# Homo sapiens MFSD5, Molybdate-anion transporter

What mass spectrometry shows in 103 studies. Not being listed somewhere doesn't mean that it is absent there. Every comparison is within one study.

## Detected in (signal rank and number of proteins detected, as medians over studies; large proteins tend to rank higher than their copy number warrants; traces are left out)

* OV231 cells	rank 2000 of 7200 (1 study)
* iPSC-derived macrophages	rank 2800 of 9100 (1 study)
* NCI-H660 cells	rank 3400 of 9500 (1 study)
* organotypic epidermis	rank 2800 of 6700 (1 study)
* jejunal enteroids	rank 2900 of 6700 (1 study)
* OVCAR-3 cells	rank 3500 of 8700 (2 studies, 2200 to 4900)
* CD8+ CAR-T cells	rank 3100 of 6400 (1 study)
* jejunal mucosa	rank 3100 of 6400 (1 study)
* jejunal enterocytes	rank 3100 of 6200 (1 study)
* EA.hy926 cells	rank 3600 of 7900 (2 studies, 3100 to 4100)
* CD4+ T cells	rank 3600 of 7700 (2 studies, 2500 to 4700)
* H441 cells	rank 3600 of 7700 (2 studies, 3300 to 3900)
* skin organoid epidermis	rank 3500 of 7100 (1 study)
* GAMG cells	rank 3400 of 6600 (1 study)
* T47D cells	rank 3300 of 5700 (2 studies, 3000 to 3600)
* granulosa cells	rank 3300 of 5700 (1 study)
* IMR-90 cells	rank 3800 of 7500 (1 study)
* articular chondrocytes	rank 3800 of 7200 (1 study)
* K562 cells	rank 3900 of 7700 (3 studies, 3900 to 5700)
* HepG2 cells	rank 4100 of 8200 (6 studies, 2900 to 5800)
* MIA PaCa-2 cells	rank 4300 of 8600 (1 study)
* fibroblasts	rank 3600 of 6200 (2 studies, 2300 to 5000)
* OV81.2 cells	rank 4000 of 7200 (1 study)
* SK-BR-3 cells	rank 3500 of 5600 (1 study)
* SUM159PT cells	rank 3600 of 5600 (1 study)
* T-REx-293 cells	rank 4500 of 8900 (1 study)
* prostate cancer organoids	rank 4000 of 7100 (1 study)
* cholangiocytes	rank 4100 of 7500 (1 study)
* A549 cells	rank 4000 of 6900 (6 studies, 3700 to 6100)
* hepatic stellate cells	rank 3900 of 6400 (1 study)
* LNCaP cells	rank 3900 of 6400 (4 studies, 3700 to 4000)
* iPSC-derived endothelial cells	rank 4100 of 6700 (1 study)
* valve interstitial cells	rank 4300 of 7600 (1 study)
* craniopharyngioma	rank 3600 of 5300 (1 study)
* DU145 cells	rank 3900 of 6000 (1 study)
* Flp-In T-REx 293 cells	rank 4600 of 8300 (1 study)
* PC-3 cells	rank 4600 of 7900 (2 studies, 4400 to 4700)
* PSN1 cells	rank 4900 of 8900 (1 study)
* MDA-MB-231-LM2 cells	rank 3900 of 5600 (1 study)
* AsPC-1 cells	rank 4200 of 6700 (1 study)
* Huh7 cells	rank 4500 of 7400 (3 studies, 3800 to 5200)
* MDA-MB-468 cells	rank 3900 of 5600 (1 study)
* cultured cancer cells	rank 4800 of 8300 (1 study)
* HEK293T cells	rank 5000 of 9200 (2 studies, 4600 to 5400)
* T24 cells	rank 4000 of 5700 (1 study)
* MFM223 and MDA-MB-231 cells	rank 4400 of 6900 (1 study)
* HUVEC	rank 4500 of 7300 (2 studies, 3900 to 5200)
* U2OS cells	rank 4300 of 6400 (1 study)
* blood outgrowth endothelial cells	rank 4900 of 8300 (1 study)
* N/TERT-1 keratinocytes	rank 4500 of 6900 (1 study)
* MDA-MB-231 cells	rank 5000 of 8300 (2 studies, 4600 to 5500)
* induced pluripotent stem cells	rank 4900 of 7900 (3 studies, 4200 to 5000)
* kidney endothelial cells	rank 5100 of 8500 (1 study)
* MCF7 cells	rank 4900 of 7800 (5 studies, 2200 to 6000)
* lung endothelial cells	rank 5100 of 8500 (1 study)
* MEG-01 cells	rank 4800 of 7400 (1 study)
* BT-474 cells	rank 4900 of 7700 (2 studies, 3800 to 6100)
* HT-1080 cells	rank 5200 of 8500 (2 studies, 5100 to 5400)
* liver endothelial cells	rank 5200 of 8400 (1 study)
* HEK293 cells	rank 5000 of 7600 (2 studies, 4600 to 5400)
* endothelial colony forming cells	rank 5300 of 8300 (1 study)
* SH-SY5Y cells	rank 5300 of 8400 (1 study)
* cardiac endothelial cells	rank 5400 of 8400 (1 study)
* brain endothelial cells	rank 5400 of 8500 (1 study)
* iPSC-derived cardiomyocytes	rank 6100 of 11000 (1 study)
* SW1463 cells	rank 5500 of 8600 (1 study)
* 1BR3-hTERT cells	rank 5100 of 7400 (1 study)
* HMy2.C1R cells	rank 5200 of 7700 (1 study)
* Huh7 cells (Homo sapiens with Severe acute respiratory syndrome coronavirus 2)	rank 5200 of 7600 (1 study)
* aortic endothelial cells	rank 5600 of 8600 (1 study)
* ovarian tumor	rank 5900 of 8900 (1 study)
* D283 Med cells	rank 6100 of 9600 (1 study)
* HEK293 Flp-In cells	rank 5800 of 8400 (1 study)
* Merkel cell carcinoma xenograft tumor (Homo sapiens with Mus musculus)	rank 7000 of 11000 (1 study)
* prostate cancer cells	rank 6700 of 9600 (1 study)

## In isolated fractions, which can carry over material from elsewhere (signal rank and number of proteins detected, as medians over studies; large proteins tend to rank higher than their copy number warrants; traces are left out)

* A549 cells, early endosomes (Homo sapiens with Influenza A virus)	rank 470 of 7400 (1 study)
* P493-6 cells, membranes	rank 600 of 2700 (1 study)
* neuroblastoma xenograft, plasma membrane	rank 940 of 4500 (1 study)
* SK-N-BE(2)-C cells, plasma membrane	rank 1000 of 4900 (1 study)
* NB-EBC1 cells, plasma membrane	rank 1100 of 5000 (1 study)
* IMR-5 cells, plasma membrane	rank 1200 of 4500 (1 study)
* A549 cells, late endosomes (Homo sapiens with Influenza A virus)	rank 1600 of 7200 (1 study)

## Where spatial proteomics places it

* Golgi apparatus, including endosome and lysosome (UniProt gives cell membrane)	HCC827 cells, MCF7 cells, NCI-H322 cells
* golgi apparatus (UniProt gives cell membrane)	HEK293 cells
* cytosol (UniProt gives cell membrane)	SGBS preadipocytes

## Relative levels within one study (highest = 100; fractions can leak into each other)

* fractions of MDA-MB-231 cells: motile vesicles 100, small extracellular vesicles 47, large extracellular vesicles 46, blebbisomes 43

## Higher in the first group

* 6 Gy irradiation (48 h) vs untreated, in PBRM1 knockout cells [human 1BR3-hTERT immortalized fibroblasts]: 1.3x (n=2)
* Torin plus ATR inhibitor vs Torin alone [cultured human cells (FamC set)]: 1.3x (n=4)
* STM METTL3 inhibitor vs DMSO [cultured human cells]: 2x (n=4)
* ATPAF1, ATPAF2 and FMC1 triple knockout vs wild type [mitoplasts from human HEK293 cells]: 2.1x (n=2)
* CerS6-Flag transfection vs empty vector [human HEK293T cells]: 1.6x (n=4)
* chronic heat stress 39 °C for 4 days vs 37 °C, Hsp90α knockout [human HEK293T cells]: 2.7x (n=3)
* NDUFB10 knockout vs wild type [human HEK293T cells]: 1.9x (n=3)
* replicative senescent vs proliferative [total lysate of human IMR90 lung fibroblasts]: 1.6x (n=4)
* day 17 of differentiation vs day 0 iPSCs [human Ff-I01 iPSCs differentiated into hepatocyte-like cells in 2D culture]: 2.7x (n=2)
* day 21 of differentiation vs day 0 iPSCs [human Ff-I01 iPSCs differentiated into hepatocyte-like cells in 2D culture]: 2.6x (n=3)
* apical-out suspension culture vs Matrigel culture, both in differentiation medium for 6 days [human jejunal enteroids derived from adult stem cells]: 2.5x (n=4)
* ATP6V1E1 knockdown vs non-targeting control [lysosomes isolated by Lyso-IP from human K562 CRISPRi cells (total lysosomal extract)]: 2x (n=3)
* LIN28A overexpression vs empty vector [human K562 cells stably transduced with a lentiviral vector]: 1.4x (n=3)
* LNCaP prostate cancer cells vs benign RWPE-1 cells, both in MEM [human LNCaP prostate cancer cells vs human RWPE-1 benign prostate epithelial cells]: 1.6x (n=3)
* 10 nM R1881 vs ethanol vehicle [human LNCaP cells grown in charcoal-stripped serum medium]: 1.8x (n=3)
* compound T (48 h) vs DMSO [human LNCaP cells]: 1.5x (n=3)
* lung tumor vs normal tumor-adjacent tissue [lung tissue of non-small cell lung cancer patients]: 1.5x (n=25)
* ruxolitinib vs untreated, both in hypoxia (1% O2) [mitochondria isolated from human MCF-7 cells]: 2.5x
* PLXNB2 siRNA knockdown vs control siRNA, both as clusters [human MDA-MB-231 breast cancer cells]: 2.1x (n=3)
* RMC-7977 (168 h) vs DMSO [human PANC-1 pancreatic cancer cells]: 1.9x (n=3)
* 5 uM brequinar (24 h) vs DMSO [human PaTu-8988T pancreatic cancer cells]: 1.5x (n=3)
* 1 mM glyoxal (48 h) vs untreated [primary human umbilical vein endothelial cells (HUVEC) cultured in vitro]: 2.9x (n=4)
* TBXT-inhibiting DARPin D4 vs control DARPin E3_5, both with non-targeting sgRNA [human UM-Chor1 chordoma cells expressing Cas9]: 1.6x (n=3)
* 1 nM R1881 for 28 h vs DMSO [human VCaP prostate cancer cells after 2 days in hormone-deprived medium]: 1.8x (n=3)

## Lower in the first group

* IFN-γ (24 h) vs no IFN-γ, both with negative control siRNA [human NCI-H1944 lung adenocarcinoma cells]: 1.5x (n=3)
* IFN-γ (48 h) vs no IFN-γ, both with negative control siRNA [human NCI-H1944 lung adenocarcinoma cells]: 1.7x (n=3)

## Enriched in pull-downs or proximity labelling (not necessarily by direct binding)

* x-alk-IAA probe with UV vs DMSO vehicle [neutravidin pull-downs of clicked probe-labeled proteins from human epithelial cancer cells]: quantified only in x-alk-IAA UV (n=4)
* x-alk-IAA probe with UV vs without UV [neutravidin pull-downs of clicked probe-labeled proteins from human epithelial cancer cells]: quantified only in x-alk-IAA UV (n=4)

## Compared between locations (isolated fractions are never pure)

* late vs early endosomes, infected without amphotericin B [Homo sapiens A549 cells]: 4.2x lower (n=3)
* membrane/organelle fraction vs cytosol, resting cells [Homo sapiens CD4+ T cells]: 3.4x higher (n=3)
* MoVes vs small EVs [extracellular vesicles from human MDA-MB-231 breast cancer cells]: 2.2x higher (n=3)

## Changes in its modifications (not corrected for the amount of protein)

* T442 phosphorylation (Q6N075): DYRK1A(WT)-SFB overexpression vs parental [human RPE-1 retinal pigment epithelial cells]: 1.7x higher (n=4)
* T442 phosphorylation (Q6N075): kinase-dead DYRK1A(K188R)-SFB vs wild-type DYRK1A-SFB overexpression [human RPE-1 retinal pigment epithelial cells]: 1.8x lower (n=4)